## Arabidopsis thaliana At4g21520 Transducin/WD40 repeat-like superfamily protein

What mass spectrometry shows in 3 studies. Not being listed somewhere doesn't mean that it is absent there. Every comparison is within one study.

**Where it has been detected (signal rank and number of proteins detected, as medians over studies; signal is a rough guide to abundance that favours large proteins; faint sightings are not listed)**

- seed [rank 5100 of 7800 (1 study)]

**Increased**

- ciaf1-1 mutant vs wild type Col-0 [leaves of mature rosette of Arabidopsis thaliana]: 1.3× (n=2)

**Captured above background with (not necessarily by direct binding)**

- SPL-GFP anti-GFP pull-down vs input [anti-GFP pull-downs from nuclear extracts of induced inflorescences of Arabidopsis thaliana pSPL:SPL-GFP pAP1:AP1-GR ap1 cal plants at 9 days after induction vs nuclear extracts of induced inflorescences of Arabidopsis thaliana pSPL:SPL-GFP pAP1:AP1-GR ap1 cal plants at 9 days after induction]: 120× (n=4)